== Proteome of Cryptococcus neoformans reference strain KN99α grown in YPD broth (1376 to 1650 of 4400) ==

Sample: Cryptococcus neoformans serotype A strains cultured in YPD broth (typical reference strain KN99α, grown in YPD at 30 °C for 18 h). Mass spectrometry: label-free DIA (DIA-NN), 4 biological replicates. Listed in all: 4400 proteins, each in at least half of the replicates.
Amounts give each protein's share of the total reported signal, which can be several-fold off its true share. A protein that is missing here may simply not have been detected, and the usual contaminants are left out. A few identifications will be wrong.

J domain-containing protein (CNAG_02038) [J9VQU4]: 84 ppm; Cation-transporting ATPase 13A1 (CNAG_05136) [J9VLV6]: 83 ppm; Small ribosomal subunit protein bS18m (CNAG_04452) [J9VRR9]: 83 ppm; Inositol/phosphatidylinositol phosphatase (CNAG_06080) [J9W028]: 83 ppm; Glycogen storage control protein (CNAG_05524) [J9W411]: 83 ppm; chitinase (CNAG_03412) [J9VT91]: 83 ppm; Stress-response A/B barrel domain-containing protein (CNAG_04785) [J9VVL8]: 83 ppm; U6 snRNA-associated Sm-like protein LSm2 (CNAG_01666) [J9W1B7]: 83 ppm; Pre-mRNA-processing protein 45 (CNAG_05416) [J9W1G2]: 83 ppm; NADH-ubiquinone oxidoreductase chain 1 (ND1) [Q85SZ3]: 83 ppm, seen in 3 of 4; Uncharacterized protein (CNAG_04081) [J9VJI2]: 83 ppm; Protein phosphatase PP2A regulatory subunit B (CNAG_06696) [J9VP16]: 83 ppm; Mediator of RNA polymerase II transcription subunit 17 (MED17) [J9VU30]: 82 ppm; Exosome complex component RRP4 (CNAG_00089) [J9VFU7]: 82 ppm; Mob1 family protein (CNAG_04629) [J9VVZ7]: 82 ppm; Asl1-like glycosyl hydrolase catalytic domain-containing protein (CNAG_00250) [J9VEG3]: 82 ppm; Rds1 protein (CNAG_06267) [J9W2Y1]: 82 ppm, seen in 3 of 4; Short-chain dehydrogenase/reductase SDR (CNAG_01097) [J9VR14]: 82 ppm; ABC transporter (CNAG_05616) [J9W005]: 82 ppm; Uncharacterized protein (CNAG_06216) [J9W0H5]: 82 ppm.
Enzyme regulator (CNAG_01241) [J9VT83]: 82 ppm; Mitochondrial protein (CNAG_03647) [J9VFL8]: 82 ppm; Cytoplasmic protein (CNAG_05607) [J9W473]: 82 ppm; Metallo-beta-lactamase (CNAG_01669) [J9VUD5]: 82 ppm; Large ribosomal subunit protein uL30m (CNAG_02813) [J9VQD2]: 82 ppm; Uncharacterized protein (CNAG_04801) [J9W087]: 82 ppm; Delta-aminolevulinic acid dehydratase (CNAG_00345) [J9VIS9]: 82 ppm; Pre-mRNA polyadenylation factor Fip1 domain-containing protein (CNAG_02530) [J9VM25]: 82 ppm; DNA polymerase phi subunit (CNAG_01641) [J9VWQ7]: 81 ppm; Phospholipid/glycerol acyltransferase domain-containing protein (CNAG_04349) [J9VZB2]: 81 ppm; Mmc1 C-terminal domain-containing protein (CNAG_05512) [J9VXG9]: 81 ppm; Rho GDP-dissociation inhibitor (CNAG_03316) [J9VPZ7]: 81 ppm; Charged multivesicular body protein 3 (CNAG_00421) [J9VIY5]: 81 ppm; Small subunit ribosomal protein S24e (CNAG_01332) [J9VKN9]: 81 ppm; Chloride channel protein, nucleotide-sensitive, 1A (CNAG_02879) [J9VHC7]: 81 ppm; Zinc finger protein (CNAG_03261) [J9VPU6]: 81 ppm; Phospholipase A-2-activating protein (CNAG_05084) [J9VP10]: 81 ppm; Nuclear cap-binding protein subunit 1 (CNAG_06753) [J9VFC5]: 80 ppm; Programmed cell death protein 5 (CNAG_05464) [J9W1N8]: 80 ppm; VHS domain-containing protein (CNAG_00977) [J9VTW7]: 80 ppm.
Uncharacterized protein (CNAG_03937) [J9VGD6]: 80 ppm; Signal recognition particle subunit SRP72 (CNAG_03708) [J9VGD8]: 80 ppm; Cullin 1 (CNAG_06387) [J9W365]: 80 ppm; Protein disulfide-isomerase (CNAG_02927) [J9VPY2]: 80 ppm; Nicotinate phosphoribosyltransferase (CNAG_05120) [J9VRT0]: 80 ppm; HAL protein kinase (CNAG_00745) [J9VMH6]: 80 ppm; Tetratricopeptide repeat protein 39B (CNAG_03726) [J9VFT5]: 80 ppm; Kynureninase (BNA5) [J9VHN5]: 80 ppm; C2H2-type domain-containing protein (CNAG_03378) [J9VQQ7]: 79 ppm; Pentatricopeptide repeat protein (CNAG_05457) [J9VWS9]: 79 ppm; Cytoplasmic protein (CNAG_06689) [J9VRG3]: 79 ppm; ATP-binding cassette, subfamily F, member 3 (CNAG_04613) [J9VW09]: 79 ppm; Uncharacterized protein (CNAG_00997) [J9VTV0]: 79 ppm; Cystathionine beta-synthase (CNAG_00637) [J9VM44]: 79 ppm; Pre-mRNA-splicing factor 38 (CNAG_01200) [J9VL34]: 79 ppm; Bromodomain-containing factor 1 (CNAG_01897) [J9VV06]: 79 ppm; NADH dehydrogenase (CNAG_02443) [J9VPS6]: 79 ppm; Glucan endo-1,3-alpha-glucosidase agn1 (CNAG_07736) [J9VY93]: 79 ppm; Cytoplasmic protein (CNAG_02677) [J9VQP1]: 79 ppm; ER to Golgi transport-related protein (CNAG_04651) [J9VVY0]: 78 ppm.
Holocytochrome c-type synthase (CNAG_00022) [J9VKD1]: 78 ppm; Cleavage and polyadenylation specificity factor subunit 4 (CNAG_01526) [J9VWD3]: 78 ppm; Cytochrome b5 (CNAG_05554) [J9VZW0]: 78 ppm; Protein N-terminal amidase (CNAG_02006) [J9VUQ1]: 78 ppm; BSD domain-containing protein (CNAG_05215) [J9VS01]: 78 ppm; Autophagy-related protein 3 (CNAG_06892) [J9VIW1]: 78 ppm; Myosin-1 (CNAG_05172) [J9VJ27]: 78 ppm; DNA-directed RNA polymerase subunit beta (CNAG_01235) [J9VNC7]: 78 ppm; Mitogen-activated protein kinase (CNAG_04514) [J9VSI6]: 78 ppm; alpha-1,2-Mannosidase (CNAG_02081) [J9VN97]: 78 ppm; 4-nitrophenylphosphatase (CNAG_03957) [J9VGF3]: 77 ppm; NADH:ubiquinone oxidoreductase intermediate-associated protein 30 domain-containing protein (CNAG_00768) [J9VJZ6]: 77 ppm; DUF1783-domain-containing protein (CNAG_01597) [J9VWK8]: 77 ppm; Ribosomal protein L9 domain-containing protein (CNAG_00608) [J9VF72]: 77 ppm; Cation-transporting ATPase (CNAG_02440) [J9VS35]: 77 ppm; Glucosamine 6-phosphate N-acetyltransferase (CNAG_06692) [J9VTR0]: 77 ppm; Protein arginine methyltransferase NDUFAF7 (CNAG_03033) [J9VPM9]: 77 ppm; Ribosome biogenesis protein BMS1 (CNAG_01715) [J9VUK7]: 77 ppm; HTH APSES-type domain-containing protein (CNAG_03790) [J9VFZ7]: 77 ppm; Methionine aminopeptidase (CNAG_03926) [J9VJ52]: 77 ppm.
alpha-1,3-glucan synthase (CNAG_03120) [J9VXA5]: 77 ppm; DNA-directed RNA polymerase I subunit RPA34 (CNAG_07567) [J9VIQ2]: 77 ppm; Peptidyl-prolyl cis-trans isomerase (CNAG_00504) [J9VLR0]: 77 ppm; Small ribosomal subunit protein uS10m (CNAG_04400) [J9VUN7]: 77 ppm; Pre-mRNA-splicing factor ISY1 (CNAG_01271) [J9VN49]: 76 ppm; Gly-X carboxypeptidase (CNAG_00308) [J9VDT7]: 76 ppm; Splicing factor U2AF 35 kDa subunit (CNAG_04402) [J9VS94]: 76 ppm; ADP/ATP translocase (CNAG_06102) [J9VV25]: 76 ppm; Serine palmitoyltransferase (CNAG_00742) [J9VEU7]: 76 ppm; U2 small nuclear ribonucleoprotein A' (CNAG_05926) [J9VWZ6]: 76 ppm; Multisite-specific tRNA:(Cytosine-C5)-methyltransferase (CNAG_00874) [J9VU45]: 76 ppm; Uncharacterized protein (CNAG_00497) [J9VEX4]: 76 ppm; Large ribosomal subunit protein uL23m (CNAG_04709) [J9VY17]: 76 ppm; LIM-homeobox protein (CNAG_04586) [J9VYA6]: 76 ppm; Metaxin glutathione S-transferase domain-containing protein (CNAG_02567) [J9VL09]: 75 ppm; DNA-directed RNA polymerase subunit (CNAG_01189) [J9VQT9]: 75 ppm; Nucleolar GTP-binding protein 1 (CNAG_06468) [J9W3D8]: 75 ppm; Vesicle transport through interaction with t-SNAREs 1 (CNAG_03306) [J9VPY9]: 75 ppm; Rho family protein (CNAG_06606) [J9VN71]: 75 ppm; methylmalonate-semialdehyde dehydrogenase (CoA acylating) (CNAG_04351) [J9VRJ7]: 75 ppm.
Uncharacterized protein (CNAG_07319) [J9VKX9]: 75 ppm; Cytidine deaminase (CNAG_02881) [J9VQ32]: 75 ppm; Dephospho-CoA kinase (CNAG_02787) [J9VQF2]: 75 ppm; Pre-rRNA-processing protein TSR4 (CNAG_06340) [J9VWE8]: 75 ppm; Cell division control protein 24 (CNAG_04243) [J9VZ24]: 75 ppm; U3 small nucleolar RNA-associated protein 6 (CNAG_04044) [J9VLS5]: 74 ppm; C3H1-type domain-containing protein (CNAG_00286) [J9VL78]: 74 ppm; Myosin I binding protein (CNAG_01261) [J9VN96]: 74 ppm; Protein mago nashi (CNAG_00994) [J9VLM2]: 74 ppm; non-specific serine/threonine protein kinase (CNAG_03796) [J9VGM9]: 74 ppm; VHS domain-containing protein (CNAG_04265) [J9VZ38]: 74 ppm; Solute carrier family 25 (Mitochondrial iron transporter), member 28/37 (CNAG_02522) [J9VPF8]: 74 ppm; Glutamate 5-kinase (CNAG_05386) [J9VX23]: 74 ppm; Uncharacterized protein (CNAG_06729) [J9VN04]: 74 ppm; Uncharacterized protein (CNAG_06565) [J9VVW7]: 74 ppm; Cellulase (CNAG_00799) [J9VMN7]: 74 ppm; Pre-mRNA-splicing factor CWC22 (CNAG_07689) [J9VP56]: 74 ppm; UDP-galactopyranose mutase (CNAG_07752) [J9VTS8]: 74 ppm; Outer spore wall protein RRT8 (CNAG_00961) [J9VTX9]: 73 ppm; Imidazoleglycerol-phosphate dehydratase (CNAG_05509) [J9W404]: 73 ppm.
ATP-dependent RNA helicase (CNAG_04580) [J9W0Q4]: 73 ppm; Protein transport protein SFT2 (CNAG_05758) [J9VP98]: 73 ppm; Copper metallothionein 2 (CMT2) [J9VL95]: 73 ppm; Small ribosomal subunit protein uS9m (CNAG_03353) [J9VQN4]: 73 ppm; Arsenite-resistant protein ASR2 (CNAG_05311) [J9VK10]: 73 ppm; Aspartate-tRNA ligase (CNAG_01894) [J9W1W1]: 73 ppm; Uncharacterized protein (CNAG_01025) [J9VKW8]: 73 ppm; U3 small nucleolar RNA-associated protein 5 (CNAG_03602) [J9VI77]: 73 ppm; Endoribonuclease (CNAG_05831) [J9VWQ8]: 72 ppm; NTF2 domain-containing protein (CNAG_03020) [J9VGY6]: 72 ppm; Alpha N-terminal protein methyltransferase 1 (CNAG_06235) [J9VW45]: 72 ppm; Ubiquitin fusion degradation protein 1 (CNAG_04958) [J9VNP2]: 72 ppm; Periodic tryptophan protein 1 (CNAG_04694) [J9VY31]: 72 ppm; Ubiquitin-conjugating enzyme E2 D/E (CNAG_01151) [J9VQX0]: 72 ppm; Solute carrier family 25, member 33/36 (CNAG_01288) [J9VQG0]: 72 ppm; histidine kinase (CNAG_01850) [J9W1S0]: 72 ppm; Ubiquitin-like domain-containing protein (CNAG_05570) [J9VX17]: 72 ppm; Protein CWC15 (CNAG_06315) [J9VVR7]: 72 ppm; Syntaxin 7 (CNAG_03651) [J9VIC0]: 72 ppm; ER membrane protein complex subunit 2 (CNAG_00624) [J9VEI9]: 72 ppm.
Ribosome assembly protein 1 (CNAG_00044) [J9VD30]: 72 ppm; Cytochrome c oxidase assembly factor 5 (CNAG_05287) [J9VM92]: 72 ppm; ENTH domain-containing protein c (CNAG_05100) [J9VRM3]: 71 ppm; Endonuclease (CNAG_02204) [J9VQC0]: 71 ppm; 37S ribosomal protein mrp10, mitochondrial (CNAG_00538) [J9VLU4]: 71 ppm; aspartyl aminopeptidase (CNAG_01169) [J9VNI6]: 71 ppm; Uncharacterized protein (CNAG_03220) [J9VXN1]: 71 ppm; Uncharacterized protein (CNAG_06386) [J9W0Y1]: 71 ppm; Capsular associated protein (CNAG_02885) [J9VK40]: 71 ppm; Caffeine-induced death protein 2 (CNAG_00929) [J9VTZ0]: 71 ppm; Ubiquitin-conjugation factor E4 B (CNAG_05195) [J9VRZ4]: 71 ppm; PAB1-binding protein 1 (PBP1) [J9VND4]: 71 ppm; Lon protease homolog, mitochondrial (PIM1) [J9VN78]: 71 ppm; Protein YIF1 (CNAG_01677) [J9VWX9]: 70 ppm; alpha-mannosidase (CNAG_00696) [J9VMA8]: 70 ppm; Universal stress protein (CNAG_03228) [J9VQD7]: 70 ppm; Uncharacterized protein (CNAG_01789) [J9VX75]: 70 ppm; Oxysterol-binding protein (CNAG_05117) [J9VIY4]: 70 ppm; Delta(24(24(1)))-sterol reductase (ERG4) [Q6U7Q6]: 70 ppm; DNA replication licensing factor MCM5 (CNAG_04052) [J9VGN6]: 70 ppm.
Myo-inositol 2-dehydrogenase (CNAG_01495) [J9VWA5]: 70 ppm; Potassium/sodium efflux P-type ATPase, fungal-type (CNAG_00531) [J9VF01]: 70 ppm; Ribosome biogenesis protein NOP53 (CNAG_00513) [J9VJ67]: 70 ppm; NmrA-like domain-containing protein (CNAG_04934) [J9VR54]: 70 ppm; Uncharacterized protein (CNAG_03337) [J9VQ16]: 70 ppm; Cytoplasmic protein (CNAG_02240) [J9VMV2]: 70 ppm; RNA polymerase II-associated factor 1 (CNAG_02232) [J9VQ96]: 69 ppm; Proteasome subunit beta (CNAG_02886) [J9VQ27]: 69 ppm; OTU domain-containing protein 6B (CNAG_02004) [J9W255]: 69 ppm; Protein FRG1 (CNAG_04989) [J9VNR8]: 69 ppm; Arp2/3 complex 34 kDa subunit (CNAG_02094) [J9VSX9]: 69 ppm; Large ribosomal subunit protein bL21m (CNAG_05751) [J9VTY3]: 69 ppm; Signal recognition particle subunit SRP9 (CNAG_05798) [J9VNR7]: 69 ppm; Proline dehydrogenase (CNAG_02048) [J9VQT3]: 69 ppm; Dolichyl-diphosphooligosaccharide--protein glycosyltransferase subunit 2 (CNAG_02855) [J9VK69]: 69 ppm; Phosphatidylserine decarboxylase proenzyme 1, mitochondrial (PSD1) [J9VQ11]: 69 ppm; Glutamate--cysteine ligase (CNAG_06300) [J9W303]: 69 ppm; Ran-binding protein 3 (CNAG_07846) [J9VXT4]: 69 ppm; 50S ribosomal protein L10 (CNAG_03961) [J9VJ83]: 69 ppm; NADH dehydrogenase (Ubiquinone) 1 beta subcomplex 3 (CNAG_04290) [J9VUE8]: 68 ppm.
Pyridoxal phosphate phosphatase phospho2 (CNAG_04236) [J9VRU6]: 68 ppm; ATP-dependent helicase (CNAG_01807) [J9VUT0]: 68 ppm; Hydrolase (CNAG_02078) [J9VQP9]: 68 ppm; 1-(5-phosphoribosyl)-5-[(5-phosphoribosylamino)methylideneamino] imidazole-4-carboxamide isomerase (CNAG_03646) [J9VIB7]: 68 ppm; Homoserine O-acetyltransferase (MET2) [J9VIY8]: 68 ppm; Glycylpeptide N-tetradecanoyltransferase (CNAG_07926) [J9W0M7]: 68 ppm; Pirin (CNAG_02690) [J9VKQ0]: 68 ppm; Cytoplasmic protein (CNAG_07741) [J9VR39]: 68 ppm; Type 2A phosphatase-associated protein 42 (CNAG_00335) [J9VIR8]: 67 ppm; Uncharacterized protein (CNAG_02597) [J9VQW4]: 67 ppm; Uncharacterized protein (CNAG_05111) [J9VLS3]: 67 ppm; AP-2 complex subunit mu-1 (CNAG_07474) [J9VIF8]: 67 ppm; Phosphotyrosine protein phosphatase (CNAG_03871) [J9VIX5]: 67 ppm; Prenylcysteine oxidase/farnesylcysteine lyase (CNAG_02708) [J9VKN2]: 67 ppm, seen in 3 of 4; Myo-inositol 2-dehydrogenase (CNAG_01878) [J9VZI6]: 67 ppm; Fe-S protein assembly co-chaperone HscB (CNAG_04288) [J9VWP1]: 67 ppm; Centrosomal protein ATPase (CNAG_05805) [J9VU32]: 67 ppm; methylcrotonoyl-CoA carboxylase (CNAG_01671) [J9W1D9]: 67 ppm; DNA topoisomerase 2-associated protein PAT1 (CNAG_00665) [J9VJK2]: 67 ppm; Uncharacterized protein (CNAG_06577) [J9VNN5]: 67 ppm.
DNA topoisomerase I (CNAG_04190) [J9VR61]: 67 ppm; Polyamine transporter 1 (CNAG_03485) [J9VYA4]: 67 ppm; Bud site selection protein 31 (CNAG_05225) [J9VS09]: 67 ppm; Solute carrier family 25 (Mitochondrial dicarboxylate transporter), member 10 (CNAG_04712) [J9VVT4]: 67 ppm; ATP synthase regulation protein NCA2 (CNAG_04746) [J9VTA3]: 67 ppm; Phosphatidylinositol transfer protein SFH5 (CNAG_02104) [J9VVG9]: 67 ppm; Serine-threonine kinase receptor-associated protein (CNAG_06778) [J9VFA5]: 67 ppm; DM2 domain-containing protein (CNAG_03285) [J9VXS5]: 67 ppm; Splicing factor 3B subunit 2 (CNAG_03267) [J9VQG8]: 67 ppm; GTPase activating protein (CNAG_02458) [J9VPP9]: 67 ppm; Cyclin-dependent protein kinase inhibitor (CNAG_02541) [J9VLD1]: 67 ppm; DNA-directed RNA polymerase I subunit RPA43 (CNAG_07536) [J9VQR8]: 67 ppm, seen in 3 of 4; GC-rich sequence DNA-binding factor (CNAG_02428) [J9VPU0]: 66 ppm; Oligosaccharyltransferase complex subunit gamma (CNAG_04078) [J9VHC9]: 66 ppm; Signal recognition particle subunit SRP14 (CNAG_04994) [J9VNS2]: 66 ppm; Uncharacterized protein (CNAG_00157) [J9VI59]: 66 ppm; 3,4-dihydroxy-2-butanone 4-phosphate synthase (CNAG_02506) [J9VPH4]: 66 ppm; RNA helicase (CNAG_03205) [J9VPQ3]: 66 ppm; Mitochondrial protein (CNAG_01914) [J9W1X8]: 66 ppm; Galactose transporter (CNAG_05387) [J9W1D7]: 66 ppm.
Histone deacetylase complex subunit (CNAG_04679) [J9VY42]: 66 ppm; Uncharacterized protein (CNAG_03609) [J9VG66]: 66 ppm; SAP domain-containing protein (CNAG_03494) [J9VVS5]: 65 ppm; Uncharacterized protein (CNAG_06968) [J9VW21]: 65 ppm; Alpha/beta hydrolase fold-3 domain-containing protein (CNAG_03564) [J9VR84]: 65 ppm; Cold-induced thioredoxin domain-containing protein (CNAG_06494) [J9W3F5]: 65 ppm; Ubiquitin carboxyl-terminal hydrolase (CNAG_00989) [J9VLM7]: 65 ppm; U1 small nuclear ribonucleoprotein 70kDa (CNAG_00140) [J9VDB3]: 65 ppm; Solute carrier family 25 (Mitochondrial carnitine/acylcarnitine transporter), member 20/29 (CNAG_00499) [J9VLQ7]: 65 ppm; Defective in cullin neddylation protein (CNAG_07418) [J9VQ44]: 65 ppm; Chromatin structure-remodeling complex protein RSC7 (CNAG_00372) [J9VDY8]: 65 ppm; Transcriptional regulator (CNAG_07797) [J9VR82]: 65 ppm; Ubiquinone biosynthesis monooxygenase COQ6, mitochondrial (COQ6) [J9VWM3]: 65 ppm; E3 ubiquitin-protein ligase listerin (CNAG_02216) [J9VSK6]: 65 ppm; Translation initiation factor (CNAG_04022) [J9VJD5]: 65 ppm; ChAPs family protein (CNAG_03325) [J9VT16]: 64 ppm; Actin cytoskeleton-regulatory complex protein SLA1 (CNAG_05734) [J9VNL0]: 64 ppm; Dihydropteroate synthase (CNAG_02786) [J9VKG7]: 64 ppm; Integral membrane protein (CNAG_05544) [J9VZV3]: 64 ppm; N-acetyltransferase domain-containing protein (CNAG_02047) [J9VMR4]: 64 ppm.
Uncharacterized protein (CNAG_00119) [J9VKP2]: 64 ppm; Transaldolase (CNAG_04025) [J9VPB0]: 64 ppm; J domain-containing protein (CNAG_06121) [J9VY55]: 64 ppm; Mog1p/PsbP-like protein (CNAG_03104) [J9VPZ1]: 64 ppm; Uncharacterized protein (CNAG_04723) [J9VVS4]: 64 ppm; Transcription regulator (CNAG_06465) [J9VW44]: 64 ppm; Major facilitator superfamily transporter (CNAG_01502) [J9VTW9]: 64 ppm; Transcription elongation factor SPT6 (CNAG_03950) [J9VP49]: 64 ppm; Splicing factor U2AF 65 kDa subunit (CNAG_05848) [J9VNW1]: 64 ppm; BED-type domain-containing protein (CNAG_01644) [J9VYV9]: 64 ppm; Protein transporter SEC24 (CNAG_06093) [J9VVM8]: 63 ppm; Protein phosphatase (CNAG_03541) [J9VTL9]: 63 ppm; Folylpolyglutamate synthase (CNAG_02870) [J9VK54]: 63 ppm; U4/U6 small nuclear ribonucleoprotein PRP31 (CNAG_04069) [J9VLU7]: 63 ppm; Hydrolase (CNAG_01584) [J9VYQ7]: 63 ppm; FAD-dependent oxidoreductase domain-containing protein 1 (CNAG_01046) [J9VNU4]: 63 ppm; Ribosome biogenesis protein SSF1/2 (CNAG_01593) [J9VTL8]: 63 ppm; Splicing factor subunit (CNAG_01853) [J9VUW6]: 63 ppm; Phospholipid-transporting ATPase (CNAG_06469) [J9VZ19]: 63 ppm; Dynamin GTPase (CNAG_02895) [J9VK30]: 63 ppm.
Pre-mRNA-splicing factor CLF1 (CLF1) [Q9HF03]: 63 ppm; Vacuolar protein sorting-associated protein (CNAG_01722) [J9W1I4]: 63 ppm; ATP-dependent Clp protease proteolytic subunit (CNAG_06410) [J9VWL6]: 63 ppm; Low temperature-responsive protein (CNAG_03185) [J9VPN7]: 63 ppm; Mitochondrial protein (CNAG_04872) [J9VXI7]: 63 ppm; Uncharacterized protein (CNAG_05590) [J9VXN3]: 63 ppm; Glutamyl-tRNA(Gln) amidotransferase subunit B, mitochondrial (CNAG_03540) [J9VYF9]: 63 ppm; Gly-Xaa carboxypeptidase (CNAG_03960) [J9VP57]: 63 ppm; ATP-dependent RNA helicase DRS1 (CNAG_01140) [J9VTG6]: 63 ppm; Zn(2)-C6 fungal-type domain-containing protein (CNAG_04023) [J9VGK8]: 63 ppm; Prefoldin subunit 1 (CNAG_04986) [J9VLC4]: 63 ppm; Ribosome biogenesis protein ERB1 (ERB1) [J9VP66]: 63 ppm; Ubiquitin carboxyl-terminal hydrolase (CNAG_05708) [J9VRK2]: 63 ppm; Methylenetetrahydrofolate reductase (CNAG_00760) [J9VMK3]: 63 ppm; FACT complex subunit (CNAG_01726) [J9VUL6]: 63 ppm.